# Ckap5 (Cytoskeleton-associated protein 5), Mus musculus [A2AGT5] (entries 1 to 212 of 424)

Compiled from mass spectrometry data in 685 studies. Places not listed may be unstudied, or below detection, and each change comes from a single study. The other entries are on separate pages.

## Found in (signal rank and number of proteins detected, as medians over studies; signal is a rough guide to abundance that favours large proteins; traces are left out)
• embryo head | rank 64 of 7400 (1 study)
• B16-F10 cells | rank 72 of 7400 (1 study)
• LLC cells | rank 78 of 5500 (1 study)
• B16 cells | rank 90 of 5600 (1 study)
• ML-1 cells | rank 100 of 7000 (1 study)
• MH22a cells | rank 120 of 6300 (1 study)
• cortical neurons (Mus musculus with West Nile virus) | rank 160 of 4800 (1 study)
• spermatocytes | rank 190 of 7000 (1 study)
• muscle satellite cells | rank 120 of 2700 (1 study)
• NSC-34 cells | rank 190 of 6300 (1 study)
• lymph node T cells | rank 210 of 7000 (1 study)
• E0771 cells | rank 200 of 6000 (1 study)
• spermatogonia | rank 210 of 5900 (2 studies, 140 to 270)
• lung fibroblasts | rank 240 of 7100 (1 study)
• spinal cord neural stem cells | rank 210 of 5400 (1 study)
• KPK cells | rank 180 of 3700 (1 study)
• KP-1 cells | rank 190 of 3600 (1 study)
• cortical astrocytes | rank 260 of 6500 (1 study)
• prefrontal cortex | rank 310 of 5600 (4 studies, 120 to 390)
• lens | rank 240 of 3100 (2 studies, 220 to 260)
• N9 microglia | rank 360 of 6300 (1 study)
• spinal cord stem cell cultures | rank 320 of 4900 (1 study)
• neocortex | rank 330 of 5100 (1 study)
• colon epithelium (Mus musculus with Citrobacter rodentium) | rank 400 of 6300 (1 study)
• glomeruli | rank 500 of 9700 (1 study)
• CLU177 cells | rank 330 of 4100 (1 study)
• colon epithelial cells | rank 410 of 5800 (4 studies, 270 to 1900)
• cultured hippocampal neurons | rank 360 of 4400 (1 study)
• Th2 cells | rank 460 of 7200 (2 studies, 350 to 570)
• Pfa1 embryonic fibroblasts | rank 240 of 1900 (1 study)
• anterior presomitic mesoderm | rank 480 of 7500 (1 study)
• fibroblasts | rank 460 of 6400 (2 studies, 320 to 600)
• diaphragm | rank 460 of 6100 (1 study)
• somites | rank 540 of 7500 (1 study)
• posterior presomitic mesoderm | rank 540 of 7400 (1 study)
• γδT17 cells | rank 490 of 6100 (1 study)
• ventral tegmental area | rank 360 of 3200 (1 study)
• pre-B cells | rank 350 of 3100 (1 study)
• head | rank 500 of 5800 (1 study)
• cortical neurons | rank 510 of 4900 (9 studies, middle half 270 to 1200)
• blood progenitor cells | rank 660 of 8300 (1 study)
• cortical GFP-negative cells | rank 460 of 3900 (2 studies, 200 to 720)
• embryo | rank 550 of 5400 (2 studies, 440 to 650)
• mini-oocytes | rank 590 of 6000 (1 study)
• cytotoxic T cells | rank 620 of 6600 (5 studies, 600 to 740)
• full-grown oocytes | rank 440 of 3200 (2 studies)
• MutuDC cells | rank 640 of 6400 (1 study)
• immortalized macrophages | rank 560 of 4900 (1 study)
• cortical cultures | rank 530 of 4200 (1 study)
• mixed forebrain culture | rank 470 of 3300 (1 study)
• 1-cell embryo | rank 370 of 2000 (2 studies, 370 to 380)
• thalamus | rank 610 of 5200 (2 studies, 220 to 1000)
• testis | rank 630 of 5500 (8 studies, middle half 390 to 1100)
• 4-cell embryo | rank 350 of 1700 (4 studies, 350 to 810)
• 2-cell embryo | rank 370 of 1800 (2 studies)
• germinal vesicle oocytes | rank 530 of 3800 (2 studies, 390 to 680)
• T cells | rank 710 of 6100 (3 studies, 350 to 1200)
• cortical cultures (Mus musculus with Human alphaherpesvirus 1) | rank 590 of 4100 (1 study)
• retinal progenitor cells | rank 630 of 4700 (1 study)
• metaphase II oocytes | rank 370 of 1600 (1 study)
• hippocampal slice culture | rank 390 of 1800 (1 study)
• cortico-hippocampal neurons | rank 580 of 3800 (1 study)
• MPC3 cells | rank 480 of 2500 (1 study)
• primary neurons | rank 670 of 5000 (2 studies, 430 to 910)
• Neuro-2a cells | rank 810 of 6900 (3 studies, 240 to 1600)
• 8-cell embryo | rank 420 of 1900 (4 studies, 330 to 870)
• podocytes | rank 720 of 5500 (2 studies, 650 to 790)
• Ba/F3 cells | rank 700 of 4900 (3 studies, 670 to 820)
• NIH-3T3 cells | rank 710 of 4900 (7 studies, 270 to 1400)
• skin fibroblasts | rank 750 of 5400 (1 study)
• embryonic stem cells | rank 730 of 5000 (25 studies, middle half 550 to 1400)
• gastruloids | rank 740 of 5000 (1 study)
• forebrain | rank 710 of 4700 (2 studies, 330 to 1100)
• late 2-cell embryo | rank 770 of 5200 (2 studies, 750 to 800)
• liver sinusoidal endothelial cells | rank 870 of 6500 (1 study)
• brain | rank 720 of 4400 (43 studies, middle half 270 to 1300)
• corpus callosum | rank 780 of 5100 (2 studies, 590 to 980)
• cerebral cortex | rank 760 of 4500 (15 studies, middle half 590 to 1500)
• LM3 cells | rank 870 of 5800 (1 study)
• frontal cortex | rank 850 of 5400 (2 studies, 520 to 1200)
• liver endothelial cells | rank 740 of 4100 (1 study)
• activated splenocytes | rank 820 of 5000 (1 study)
• Pfa1 cells | rank 750 of 4100 (1 study)
• Th17 cells | rank 800 of 4600 (2 studies, 150 to 1500)
• activated B cells | rank 1000 of 7800 (2 studies, 1000 to 1100)
• embryonic cerebral cortex | rank 950 of 6200 (2 studies, 800 to 1100)
• late 1-cell embryo | rank 890 of 5200 (2 studies, 840 to 940)
• lung tumor | rank 880 of 5000 (2 studies, 250 to 1500)
• MII oocytes | rank 900 of 5200 (3 studies, 350 to 1100)
• pericytes | rank 890 of 5000 (1 study)
• medial prefrontal cortex | rank 620 of 2400 (1 study)
• striatum | rank 930 of 5100 (9 studies, middle half 800 to 1000)
• spleen B cells | rank 1000 of 5900 (2 studies, 690 to 1300)
• T-cell blasts | rank 840 of 4100 (1 study)
• bone marrow pro/pre-B cells | rank 850 of 4200 (1 study)
• hippocampal neurons | rank 1100 of 7300 (2 studies, 1000 to 1300)
• tail tendon | rank 650 of 2300 (1 study)
• lung tumor-derived cells | rank 580 of 1800 (1 study)
• activated CD4+ T cells | rank 920 of 4600 (2 studies, 650 to 1200)
• round spermatids | rank 1100 of 6100 (2 studies, 330 to 1800)
• bEnd.3 cells | rank 1000 of 5300 (2 studies, 930 to 1100)
• neural progenitor cells | rank 680 of 2400 (3 studies, 670 to 1200)
• glomerular endothelial cells | rank 890 of 4000 (1 study)
• cardiomyocytes | rank 1100 of 5800 (2 studies, 530 to 1600)
• granulosa cells | rank 810 of 3200 (1 study)
• lineage-negative bone marrow cells | rank 920 of 4000 (1 study)
• sciatic nerve | rank 1200 of 6400 (5 studies, 860 to 2500)
• midbrain | rank 1100 of 5100 (1 study)
• neural stem cells | rank 890 of 3600 (4 studies, 740 to 1700)
• neural retina | rank 1200 of 6200 (2 studies, 660 to 1700)
• suprachiasmatic nucleus | rank 580 of 1500 (1 study)
• dorsal root ganglion | rank 1300 of 7900 (3 studies, 72 to 1700)
• BV-2 cells | rank 1200 of 6100 (4 studies, 1100 to 2700)
• cardiac endothelial cells | rank 710 of 2100 (1 study)
• preCFU-E bone marrow progenitors | rank 1000 of 4400 (1 study)
• cortex | rank 1000 of 4200 (3 studies, 800 to 1700)
• blastocyst | rank 1000 of 4200 (3 studies, 1000 to 1700)
• hippocampus | rank 1000 of 4300 (40 studies, middle half 680 to 1300)
• embryonic fibroblasts | rank 1100 of 5000 (25 studies, middle half 830 to 1500)
• CD8+ T cells | rank 1300 of 6600 (13 studies, middle half 750 to 1900)
• morula | rank 640 of 1600 (3 studies, 420 to 1100)
• natural killer cells | rank 1100 of 4600 (1 study)
• bone marrow neutrophils | rank 1000 of 4000 (3 studies, 830 to 1500)
• colon (Mus musculus with Citrobacter rodentium) | rank 1100 of 4700 (1 study)
• hippocampal CA pyramidal cell layer | rank 1000 of 3800 (1 study)
• cerebellum | rank 1000 of 3600 (11 studies, middle half 750 to 1500)
• B cells | rank 1300 of 6000 (3 studies, 100 to 2200)
• C2C12 cells | rank 1300 of 6100 (2 studies, 790 to 1800)
• bone marrow monocytes | rank 1100 of 4100 (1 study)
• AML cells | rank 1300 of 5600 (1 study)
• retina | rank 1100 of 4400 (13 studies, middle half 750 to 1400)
• MIN6 cells | rank 1300 of 5600 (2 studies, 880 to 1700)
• pluripotent stem cells | rank 1400 of 7000 (1 study)
• gastric epithelial cells | rank 1100 of 4400 (1 study)
• NCU10K cells | rank 1000 of 3600 (1 study)
• nucleus pulposus | rank 1100 of 4300 (1 study)
• pancreatic islets | rank 1300 of 5900 (5 studies, 61 to 1800)
• bone marrow-derived macrophages | rank 1400 of 6100 (9 studies, middle half 950 to 1900)
• CT26 cells | rank 810 of 2100 (1 study)
• heart left ventricle | rank 1200 of 4200 (3 studies, 430 to 1300)
• lung adenocarcinoma cells | rank 1300 of 5500 (1 study)
• hypothalamus | rank 1400 of 6000 (7 studies, 850 to 1900)
• tenocytes | rank 1400 of 6200 (1 study)
• iKras PDAC cells | rank 1300 of 5100 (1 study)
• mesangial cells | rank 1100 of 3500 (1 study)
• olfactory bulb | rank 1100 of 3600 (3 studies, 720 to 1200)
• alveolar macrophages | rank 1200 of 4000 (1 study)
• preosteoclasts | rank 1400 of 5600 (1 study)
• spleen | rank 1500 of 6600 (11 studies, middle half 890 to 2100)
• preMegE bone marrow progenitors | rank 1200 of 4200 (1 study)
• bone marrow inflammatory monocytes | rank 1500 of 6700 (1 study)
• lens fiber cells | rank 900 of 2300 (1 study)
• RAW264.7 cells | rank 1300 of 5100 (4 studies, 1100 to 2300)
• IMG microglial cells | rank 1700 of 7700 (2 studies, 1100 to 2200)
• dentate gyrus granule cell layer | rank 1200 of 3700 (1 study)
• brainstem | rank 1400 of 5000 (2 studies, 1300 to 1400)
• oocytes | rank 880 of 2000 (8 studies, middle half 670 to 1000)
• neuroblastoma tumor | rank 1800 of 8200 (2 studies, 1300 to 2300)
• primary myoblasts | rank 1400 of 5000 (2 studies, 1300 to 1500)
• cardiac outflow tract | rank 1600 of 6200 (1 study)
• Hepa 1-6 cells | rank 1800 of 7800 (1 study)
• lung | rank 1500 of 5800 (17 studies, middle half 1300 to 1800)
• CGR8 cells | rank 1600 of 6000 (1 study)
• macrophages | rank 1500 of 5500 (2 studies, 1400 to 1600)
• oocytes and preimplantation embryos | rank 1000 of 2600 (1 study)
• MEF cells | rank 1500 of 5100 (1 study)
• astrocytes | rank 1700 of 6800 (2 studies, 300 to 3100)
• naive CD8+ T cells | rank 1400 of 4700 (2 studies, 1100 to 1700)
• bone marrow | rank 1400 of 4400 (4 studies, 990 to 1900)
• spinal cord | rank 1200 of 3300 (5 studies, 880 to 1900)
• CD4+ T cells | rank 1800 of 7100 (7 studies, 350 to 2600)
• paw skin | rank 1800 of 6900 (2 studies, 1500 to 2000)
• kidney glomerulus | rank 2000 of 8800 (1 study)
• Purkinje cells | rank 1100 of 2600 (1 study)
• thymus | rank 1900 of 7900 (2 studies)
• distal colon | rank 1700 of 6000 (1 study)
• kidney medullary cells | rank 1400 of 4200 (1 study)
• ileum | rank 1700 of 6100 (1 study)
• peritoneal mast cells | rank 1500 of 4700 (1 study)
• muscle stem cells | rank 1700 of 5900 (2 studies, 900 to 2400)
• BMA3.1A7 cells | rank 1600 of 5500 (1 study)
• induced regulatory T cells | rank 1300 of 3800 (1 study)
• inhibitory forebrain neurons | rank 1300 of 3800 (1 study)
• heart | rank 1400 of 4200 (22 studies, middle half 820 to 2000)
• thoracic aorta | rank 2000 of 7900 (1 study)
• right atrium | rank 1600 of 5500 (2 studies, 1400 to 1900)
• Hoxb8 progenitor cells | rank 1500 of 4800 (1 study)
• left atrium | rank 1600 of 5300 (2 studies, 1300 to 1900)
• ovary | rank 1900 of 6900 (2 studies, 920 to 2800)
• blood basophils | rank 1400 of 3700 (1 study)
• cancer-associated fibroblasts | rank 1700 of 5500 (1 study)
• ear dermis | rank 1000 of 2000 (1 study)
• proximal colon | rank 1800 of 5900 (1 study)
• fetal liver HSPCs | rank 1400 of 3800 (1 study)
• J774A.1 cells | rank 1800 of 5900 (1 study)
• hepatoma cells | rank 2200 of 8600 (1 study)
• glomerulus | rank 1700 of 5100 (4 studies, 920 to 2500)
• mast cells | rank 1900 of 6600 (1 study)
• back skin | rank 1400 of 3600 (1 study)
• muscle | rank 1400 of 3500 (2 studies, 640 to 2200)
• back skin dermis | rank 1000 of 1900 (1 study)
• ventral mesencephalon | rank 920 of 1500 (1 study)
• peritoneal exudate cells | rank 1700 of 4700 (1 study)
• hepatocytes | rank 2000 of 7100 (2 studies, 710 to 3400)
• GT1-7 cells | rank 1500 of 3700 (1 study)
• C2C12 myotubes | rank 1500 of 3700 (4 studies, 1300 to 2300)
• medial forebrain bundle | rank 940 of 1500 (1 study)
• pancreatic cancer organoids | rank 1800 of 5100 (1 study)
• caudate putamen | rank 970 of 1500 (1 study)
• naive CD4+ T cells | rank 1600 of 3800 (3 studies, 1300 to 1800)
• submandibular gland | rank 1600 of 3900 (1 study)
• small cell lung cancer cells | rank 1900 of 5700 (1 study)